## Aminotransferase (tyrB), Pseudomonas putida [Q88LG1]

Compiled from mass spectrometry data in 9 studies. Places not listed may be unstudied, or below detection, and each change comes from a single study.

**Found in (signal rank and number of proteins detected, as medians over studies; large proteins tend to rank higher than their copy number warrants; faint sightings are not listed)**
  cultured cells — #150 of 2100 (8 studies, middle half 110 to 170)

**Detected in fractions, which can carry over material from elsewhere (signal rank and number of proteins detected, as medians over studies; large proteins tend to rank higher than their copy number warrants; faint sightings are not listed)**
  cultured cells, membranes — #370 of 2400 (1 study)

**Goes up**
  2-aminoethylphosphonate as sole phosphorus source vs low phosphate [membrane-enriched fraction of cultured Pseudomonas putida BIRD-1 ΔaepXVW mutant cells]: 2.2× (n=3)
  CRISPRi PP_0368+PP_0751+PP_4189 vs control strain [Pseudomonas putida KT2440 CRISPRi strains engineered for isoprenol production]: 1.6× (n=3)
  CRISPRi PP_0751+PP_4191 vs control strain [Pseudomonas putida KT2440 CRISPRi strains engineered for isoprenol production]: 1.5× (n=3)
  CRISPRi PP_0751+PP_4192 vs control strain [Pseudomonas putida KT2440 CRISPRi strains engineered for isoprenol production]: 1.6× (n=3)